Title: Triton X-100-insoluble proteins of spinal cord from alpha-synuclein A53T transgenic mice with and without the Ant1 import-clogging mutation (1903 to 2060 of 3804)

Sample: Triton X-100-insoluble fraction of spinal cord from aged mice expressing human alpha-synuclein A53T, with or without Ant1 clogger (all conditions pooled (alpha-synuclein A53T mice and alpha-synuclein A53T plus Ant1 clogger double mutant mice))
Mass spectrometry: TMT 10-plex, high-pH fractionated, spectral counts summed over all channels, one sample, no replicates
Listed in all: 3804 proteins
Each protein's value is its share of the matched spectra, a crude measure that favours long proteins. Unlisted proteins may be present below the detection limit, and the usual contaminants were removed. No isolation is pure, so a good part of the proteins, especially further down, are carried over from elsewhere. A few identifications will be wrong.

{"gene": "Sec31a", "accession": "Q3UPL0", "description": "Protein transport protein Sec31A", "amount (ppm)": 83}
{"gene": "Dgkb", "accession": "Q6NS52", "description": "Diacylglycerol kinase beta", "amount (ppm)": 83}
{"gene": "Xpo1", "accession": "Q6P5F9", "description": "Exportin-1", "amount (ppm)": 83}
{"gene": "Rab4b", "accession": "Q91ZR1", "description": "Ras-related protein Rab-4B", "amount (ppm)": 83}
{"gene": "Capns1", "accession": "O88456", "description": "Calpain small subunit 1", "amount (ppm)": 83}
{"gene": "Pacs1", "accession": "Q8K212", "description": "Phosphofurin acidic cluster sorting protein 1", "amount (ppm)": 83}
{"gene": "Sparc", "accession": "P07214", "description": "SPARC", "amount (ppm)": 83}
{"gene": "Aldh18a1", "accession": "Q9Z110", "description": "Delta-1-pyrroline-5-carboxylate synthase", "amount (ppm)": 83}
{"gene": "Tsc1", "accession": "Q9EP53", "description": "Hamartin", "amount (ppm)": 83}
{"gene": "Ak3", "accession": "Q9WTP7", "description": "GTP:AMP phosphotransferase AK3, mitochondrial", "amount (ppm)": 83}
{"gene": "Syt7", "accession": "Q9R0N7", "description": "Synaptotagmin-7", "amount (ppm)": 83}
{"gene": "Hspb8", "accession": "Q9JK92", "description": "Heat shock protein beta-8", "amount (ppm)": 83}
{"gene": "Apmap", "accession": "Q9D7N9", "description": "Adipocyte plasma membrane-associated protein", "amount (ppm)": 83}
{"gene": "Tars1", "accession": "Q9D0R2", "description": "Threonine--tRNA ligase 1, cytoplasmic", "amount (ppm)": 83}
{"gene": "Bzw1", "accession": "Q9CQC6", "description": "eIF5-mimic protein 2", "amount (ppm)": 83}
{"gene": "Mccc1", "accession": "Q99MR8", "description": "Methylcrotonoyl-CoA carboxylase subunit alpha, mitochondrial", "amount (ppm)": 83}
{"gene": "Eif3m", "accession": "Q99JX4", "description": "Eukaryotic translation initiation factor 3 subunit M", "amount (ppm)": 83}
{"gene": "Ncoa5", "accession": "Q91W39", "description": "Nuclear receptor coactivator 5", "amount (ppm)": 83}
{"gene": "Blmh", "accession": "Q8R016", "description": "Bleomycin hydrolase", "amount (ppm)": 83}
{"gene": "Slc8a2", "accession": "Q8K596", "description": "Sodium/calcium exchanger 2", "amount (ppm)": 83}
{"gene": "Zmpste24", "accession": "Q80W54", "description": "CAAX prenyl protease 1 homolog", "amount (ppm)": 83}
{"gene": "Tacc1", "accession": "Q6Y685", "description": "Transforming acidic coiled-coil-containing protein 1", "amount (ppm)": 83}
{"gene": "Snrnp70", "accession": "Q62376", "description": "U1 small nuclear ribonucleoprotein 70 kDa", "amount (ppm)": 83}
{"gene": "Tsc2", "accession": "Q61037", "description": "Tuberin", "amount (ppm)": 83}
{"gene": "Apoh", "accession": "Q01339", "description": "Beta-2-glycoprotein 1", "amount (ppm)": 83}
{"gene": "Gabbr1", "accession": "Q9WV18", "description": "Gamma-aminobutyric acid type B receptor subunit 1", "amount (ppm)": 83}
{"gene": "Inpp1", "accession": "P49442", "description": "Inositol polyphosphate 1-phosphatase", "amount (ppm)": 83}
{"gene": "Mfge8", "accession": "P21956", "description": "Lactadherin", "amount (ppm)": 83}
{"gene": "Camsap3", "accession": "Q80VC9", "description": "Calmodulin-regulated spectrin-associated protein 3", "amount (ppm)": 83}
{"gene": "Stau1", "accession": "Q9Z108", "description": "Double-stranded RNA-binding protein Staufen homolog 1", "amount (ppm)": 83}
{"gene": "Mtap", "accession": "Q9CQ65", "description": "S-methyl-5'-thioadenosine phosphorylase", "amount (ppm)": 83}
{"gene": "Cdc5l", "accession": "Q6A068", "description": "Cell division cycle 5-like protein", "amount (ppm)": 83}
{"gene": "Plekha5", "accession": "E9Q6H8", "description": "Pleckstrin homology domain containing, family A member 5", "amount (ppm)": 83}
{"gene": "Srp72", "accession": "F8VQC1", "description": "Signal recognition particle subunit SRP72", "amount (ppm)": 83}
{"gene": "Gucy1a2", "accession": "F8VQK3", "description": "Guanylate cyclase soluble subunit alpha-2", "amount (ppm)": 83}
{"gene": "Stat3", "accession": "P42227", "description": "Signal transducer and activator of transcription 3", "amount (ppm)": 83}
{"gene": "Crkl", "accession": "P47941", "description": "Crk-like protein", "amount (ppm)": 83}
{"gene": "Tbc1d10a", "accession": "P58802", "description": "TBC1 domain family member 10A", "amount (ppm)": 83}
{"gene": "Tsg101", "accession": "Q61187", "description": "Tumor susceptibility gene 101 protein", "amount (ppm)": 83}
{"gene": "Cgnl1", "accession": "Q6AW69", "description": "Cingulin-like protein 1", "amount (ppm)": 83}
{"gene": "Tbcd", "accession": "Q8BYA0", "description": "Tubulin-specific chaperone D", "amount (ppm)": 83}
{"gene": "Ubash3b", "accession": "Q8BGG7", "description": "Ubiquitin-associated and SH3 domain-containing protein B", "amount (ppm)": 83}
{"gene": "Nova1", "accession": "Q9JKN6", "description": "RNA-binding protein Nova-1", "amount (ppm)": 83}
{"gene": "Etfb", "accession": "Q9DCW4", "description": "Electron transfer flavoprotein subunit beta", "amount (ppm)": 83}
{"gene": "Snw1", "accession": "Q9CSN1", "description": "SNW domain-containing protein 1", "amount (ppm)": 83}
{"gene": "Nup107", "accession": "Q8BH74", "description": "Nuclear pore complex protein Nup107", "amount (ppm)": 83}
{"gene": "Kars1", "accession": "Q99MN1", "description": "Lysine--tRNA ligase", "amount (ppm)": 83}
{"gene": "Nampt", "accession": "Q99KQ4", "description": "Nicotinamide phosphoribosyltransferase", "amount (ppm)": 83}
{"gene": "Ift140", "accession": "E9PY46", "description": "Intraflagellar transport protein 140 homolog", "amount (ppm)": 83}
{"gene": "Hnrnpul1", "accession": "Q8VDM6", "description": "Heterogeneous nuclear ribonucleoprotein U-like protein 1", "amount (ppm)": 83}
{"gene": "Coro6", "accession": "Q920M5", "description": "Coronin-6", "amount (ppm)": 83}
{"gene": "Specc1l", "accession": "Q2KN98", "description": "Cytospin-A", "amount (ppm)": 83}
{"gene": "Nrdc", "accession": "Q8BHG1", "description": "Nardilysin", "amount (ppm)": 74}
{"gene": "Hpca", "accession": "P84075", "description": "Neuron-specific calcium-binding protein hippocalcin", "amount (ppm)": 74}
{"gene": "Fmnl1", "accession": "Q9JL26", "description": "Formin-like protein 1", "amount (ppm)": 74}
{"gene": "H1-1", "accession": "P43275", "description": "Histone H1.1", "amount (ppm)": 74}
{"gene": "Arf5", "accession": "P84084", "description": "ADP-ribosylation factor 5", "amount (ppm)": 74}
{"gene": "Ahsg", "accession": "P29699", "description": "Alpha-2-HS-glycoprotein", "amount (ppm)": 74}
{"gene": "Eci1", "accession": "P42125", "description": "Enoyl-CoA delta isomerase 1, mitochondrial", "amount (ppm)": 74}
{"gene": "Nutf2", "accession": "P61971", "description": "Nuclear transport factor 2", "amount (ppm)": 74}
{"gene": "Nudt3", "accession": "Q9JI46", "description": "Diphosphoinositol polyphosphate phosphohydrolase 1", "amount (ppm)": 74}
{"gene": "Hint1", "accession": "P70349", "description": "Adenosine 5'-monophosphoramidase HINT1", "amount (ppm)": 74}
{"gene": "Cstb", "accession": "Q62426", "description": "Cystatin-B", "amount (ppm)": 74}
{"gene": "Slc20a2", "accession": "Q80UP8", "description": "Sodium-dependent phosphate transporter 2", "amount (ppm)": 74}
{"gene": "Ghitm", "accession": "Q91VC9", "description": "Growth hormone-inducible transmembrane protein", "amount (ppm)": 74}
{"gene": "Mgst3", "accession": "Q9CPU4", "description": "Glutathione S-transferase 3, mitochondrial", "amount (ppm)": 74}
{"gene": "Sec61b", "accession": "Q9CQS8", "description": "Protein transport protein Sec61 subunit beta", "amount (ppm)": 74}
{"gene": "Cmpk1", "accession": "Q9DBP5", "description": "UMP-CMP kinase", "amount (ppm)": 74}
{"gene": "Ubap2l", "accession": "Q80X50", "description": "Ubiquitin-associated protein 2-like", "amount (ppm)": 74}
{"gene": "Slc6a1", "accession": "P31648", "description": "Sodium- and chloride-dependent GABA transporter 1", "amount (ppm)": 74}
{"gene": "Ppp6r3", "accession": "Q922D4", "description": "Serine/threonine-protein phosphatase 6 regulatory subunit 3", "amount (ppm)": 74}
{"gene": "Ppme1", "accession": "Q8BVQ5", "description": "Protein phosphatase methylesterase 1", "amount (ppm)": 74}
{"gene": "Timm13", "accession": "P62075", "description": "Mitochondrial import inner membrane translocase subunit Tim13", "amount (ppm)": 74}
{"gene": "Arhgap17", "accession": "Q3UIA2", "description": "Rho GTPase-activating protein 17", "amount (ppm)": 74}
{"gene": "Ssr3", "accession": "Q9DCF9", "description": "Translocon-associated protein subunit gamma", "amount (ppm)": 74}
{"gene": "Rgs17", "accession": "Q9QZB0", "description": "Regulator of G-protein signaling 17", "amount (ppm)": 74}
{"gene": "Cmtm5", "accession": "Q9D6G9", "description": "CKLF-like MARVEL transmembrane domain-containing protein 5", "amount (ppm)": 74}
{"gene": "Mtatp6", "accession": "P00848", "description": "ATP synthase F(0) complex subunit a", "amount (ppm)": 74}
{"gene": "C3", "accession": "P01027", "description": "Complement C3", "amount (ppm)": 74}
{"gene": "Pdpr", "accession": "Q7TSQ8", "description": "Pyruvate dehydrogenase phosphatase regulatory subunit, mitochondrial", "amount (ppm)": 74}
{"gene": "Otud7b", "accession": "B2RUR8", "description": "OTU domain-containing protein 7B", "amount (ppm)": 74}
{"gene": "Parp1", "accession": "P11103", "description": "Poly [ADP-ribose] polymerase 1", "amount (ppm)": 74}
{"gene": "Drp2", "accession": "Q05AA6", "description": "Dystrophin-related protein 2", "amount (ppm)": 74}
{"gene": "Vps8", "accession": "Q0P5W1", "description": "Vacuolar protein sorting-associated protein 8 homolog", "amount (ppm)": 74}
{"gene": "Edc4", "accession": "Q3UJB9", "description": "Enhancer of mRNA-decapping protein 4", "amount (ppm)": 74}
{"gene": "Atg2b", "accession": "Q80XK6", "description": "Autophagy-related protein 2 homolog B", "amount (ppm)": 74}
{"gene": "Cdc23", "accession": "Q8BGZ4", "description": "Cell division cycle protein 23 homolog", "amount (ppm)": 74}
{"gene": "Vps50", "accession": "Q8CI71", "description": "Syndetin", "amount (ppm)": 74}
{"gene": "Hibch", "accession": "Q8QZS1", "description": "3-hydroxyisobutyryl-CoA hydrolase, mitochondrial", "amount (ppm)": 74}
{"gene": "Slc25a20", "accession": "Q9Z2Z6", "description": "Mitochondrial carnitine/acylcarnitine carrier protein", "amount (ppm)": 74}
{"gene": "Gipc1", "accession": "Q9Z0G0", "description": "PDZ domain-containing protein GIPC1", "amount (ppm)": 74}
{"gene": "Asah1", "accession": "Q9WV54", "description": "Acid ceramidase", "amount (ppm)": 74}
{"gene": "Mrpl39", "accession": "Q9JKF7", "description": "Large ribosomal subunit protein mL39", "amount (ppm)": 74}
{"gene": "Atp13a1", "accession": "Q9EPE9", "description": "Endoplasmic reticulum transmembrane helix translocase", "amount (ppm)": 74}
{"gene": "Dlgap1", "accession": "Q9D415", "description": "Disks large-associated protein 1", "amount (ppm)": 74}
{"gene": "Dhx36", "accession": "Q8VHK9", "description": "ATP-dependent DNA/RNA helicase DHX36", "amount (ppm)": 74}
{"gene": "Mpdz", "accession": "Q8VBX6", "description": "Multiple PDZ domain protein", "amount (ppm)": 74}
{"gene": "Pitrm1", "accession": "Q8K411", "description": "Presequence protease, mitochondrial", "amount (ppm)": 74}
{"gene": "Ralbp1", "accession": "Q62172", "description": "RalA-binding protein 1", "amount (ppm)": 74}
{"gene": "Taok2", "accession": "Q6ZQ29", "description": "Serine/threonine-protein kinase TAO2", "amount (ppm)": 74}
{"gene": "Alpl", "accession": "P09242", "description": "Alkaline phosphatase, tissue-nonspecific isozyme", "amount (ppm)": 74}
{"gene": "Snta1", "accession": "Q61234", "description": "Alpha-1-syntrophin", "amount (ppm)": 74}
{"gene": "Pabpn1", "accession": "Q8CCS6", "description": "Polyadenylate-binding protein 2", "amount (ppm)": 74}
{"gene": "Clgn", "accession": "P52194", "description": "Calmegin", "amount (ppm)": 74}
{"gene": "Fmod", "accession": "P50608", "description": "Fibromodulin", "amount (ppm)": 74}
{"gene": "Itgb2", "accession": "P11835", "description": "Integrin beta-2", "amount (ppm)": 74}
{"gene": "Exoc6b", "accession": "A6H5Z3", "description": "Exocyst complex component 6B", "amount (ppm)": 74}
{"gene": "Bltp1", "accession": "A2AAE1", "description": "Bridge-like lipid transfer protein family member 1", "amount (ppm)": 74}
{"gene": "Fam162a", "accession": "Q9D6U8", "description": "Protein FAM162A", "amount (ppm)": 74}
{"gene": "Synj2bp", "accession": "Q9D6K5", "description": "Synaptojanin-2-binding protein", "amount (ppm)": 74}
{"gene": "Cops7a", "accession": "Q9CZ04", "description": "COP9 signalosome complex subunit 7a", "amount (ppm)": 74}
{"gene": "Rheb", "accession": "Q921J2", "description": "GTP-binding protein Rheb", "amount (ppm)": 74}
{"gene": "Vwa1", "accession": "Q8R2Z5", "description": "von Willebrand factor A domain-containing protein 1", "amount (ppm)": 74}
{"gene": "Ndrg4", "accession": "Q8BTG7", "description": "Protein NDRG4", "amount (ppm)": 74}
{"gene": "Rabl6", "accession": "Q5U3K5", "description": "Rab-like protein 6", "amount (ppm)": 74}
{"gene": "Rbfox3", "accession": "Q8BIF2", "description": "RNA binding protein fox-1 homolog 3", "amount (ppm)": 74}
{"gene": "Rbbp4", "accession": "Q60972", "description": "Histone-binding protein RBBP4", "amount (ppm)": 74}
{"gene": "Rogdi", "accession": "Q3TDK6", "description": "Protein rogdi homolog", "amount (ppm)": 74}
{"gene": "Anp32e", "accession": "P97822", "description": "Acidic leucine-rich nuclear phosphoprotein 32 family member E", "amount (ppm)": 74}
{"gene": "Hmgb1", "accession": "P63158", "description": "High mobility group protein B1", "amount (ppm)": 74}
{"gene": "Cyb5a", "accession": "P56395", "description": "Cytochrome b5", "amount (ppm)": 74}
{"gene": "Prkacb", "accession": "P68181", "description": "cAMP-dependent protein kinase catalytic subunit beta", "amount (ppm)": 74}
{"gene": "Hdgfl3", "accession": "Q9JMG7", "description": "Hepatoma-derived growth factor-related protein 3", "amount (ppm)": 74}
{"gene": "Dcn", "accession": "P28654", "description": "Decorin", "amount (ppm)": 74}
{"gene": "Slc1a4", "accession": "O35874", "description": "Neutral amino acid transporter A", "amount (ppm)": 74}
{"gene": "Ddx6", "accession": "P54823", "description": "Probable ATP-dependent RNA helicase DDX6", "amount (ppm)": 74}
{"gene": "Arhgap39", "accession": "P59281", "description": "Rho GTPase-activating protein 39", "amount (ppm)": 74}
{"gene": "Stam", "accession": "P70297", "description": "Signal transducing adapter molecule 1", "amount (ppm)": 74}
{"gene": "Pde1b", "accession": "Q01065", "description": "Dual specificity calcium/calmodulin-dependent 3',5'-cyclic nucleotide phosphodiesterase 1B", "amount (ppm)": 74}
{"gene": "Tbc1d9b", "accession": "Q5SVR0", "description": "TBC1 domain family member 9B", "amount (ppm)": 74}
{"gene": "Mrs2", "accession": "Q5NCE8", "description": "Magnesium transporter MRS2 homolog, mitochondrial", "amount (ppm)": 74}
{"gene": "Smu1", "accession": "Q3UKJ7", "description": "WD40 repeat-containing protein SMU1", "amount (ppm)": 74}
{"gene": "Serpine2", "accession": "Q07235", "description": "Glia-derived nexin", "amount (ppm)": 74}
{"gene": "Gabrb2", "accession": "P63137", "description": "Gamma-aminobutyric acid receptor subunit beta-2", "amount (ppm)": 74}
{"gene": "Adsl", "accession": "P54822", "description": "Adenylosuccinate lyase", "amount (ppm)": 74}
{"gene": "Jak1", "accession": "P52332", "description": "Tyrosine-protein kinase JAK1", "amount (ppm)": 74}
{"gene": "Aldh3a2", "accession": "P47740", "description": "Aldehyde dehydrogenase family 3 member A2", "amount (ppm)": 74}
{"gene": "Cops6", "accession": "O88545", "description": "COP9 signalosome complex subunit 6", "amount (ppm)": 74}
{"gene": "Strn", "accession": "O55106", "description": "Striatin", "amount (ppm)": 74}
{"gene": "Ddost", "accession": "O54734", "description": "Dolichyl-diphosphooligosaccharide--protein glycosyltransferase 48 kDa subunit", "amount (ppm)": 74}
{"gene": "Pitpnm1", "accession": "O35954", "description": "Membrane-associated phosphatidylinositol transfer protein 1", "amount (ppm)": 74}
{"gene": "Mfap1a", "accession": "C0HKD8", "description": "Microfibrillar-associated protein 1A", "amount (ppm)": 74}
{"gene": "Gpcpd1", "accession": "Q8C0L9", "description": "Glycerophosphocholine phosphodiesterase GPCPD1", "amount (ppm)": 74}
{"gene": "Slk", "accession": "O54988", "description": "STE20-like serine/threonine-protein kinase", "amount (ppm)": 74}
{"gene": "Magi1", "accession": "Q6RHR9", "description": "Membrane-associated guanylate kinase, WW and PDZ domain-containing protein 1", "amount (ppm)": 74}
{"gene": "Mark2", "accession": "Q05512", "description": "Serine/threonine-protein kinase MARK2", "amount (ppm)": 74}
{"gene": "Ecpas", "accession": "Q6PDI5", "description": "Proteasome adapter and scaffold protein ECM29", "amount (ppm)": 74}
{"gene": "Ddx19a", "accession": "Q61655", "description": "ATP-dependent RNA helicase DDX19A", "amount (ppm)": 74}
{"gene": "Jakmip3", "accession": "Q5DTN8", "description": "Janus kinase and microtubule-interacting protein 3", "amount (ppm)": 74}
{"gene": "Tenm4", "accession": "Q3UHK6", "description": "Teneurin-4", "amount (ppm)": 74}
{"gene": "Prkce", "accession": "P16054", "description": "Protein kinase C epsilon type", "amount (ppm)": 74}
{"gene": "Fsd1", "accession": "Q7TPM6", "description": "Fibronectin type III and SPRY domain-containing protein 1", "amount (ppm)": 74}
{"gene": "Tceal5", "accession": "Q8CCT4", "description": "Transcription elongation factor A protein-like 5", "amount (ppm)": 74}
{"gene": "Serpinb1b", "accession": "Q8VHP7", "description": "Leukocyte elastase inhibitor B", "amount (ppm)": 74}
{"gene": "Gart", "accession": "Q64737", "description": "Trifunctional purine biosynthetic protein adenosine-3", "amount (ppm)": 74}
{"gene": "Nomo1", "accession": "Q6GQT9", "description": "BOS complex subunit NOMO1", "amount (ppm)": 74}
{"gene": "Nexn", "accession": "Q7TPW1", "description": "Nexilin", "amount (ppm)": 74}
{"gene": "Usp8", "accession": "Q80U87", "description": "Ubiquitin carboxyl-terminal hydrolase 8", "amount (ppm)": 74}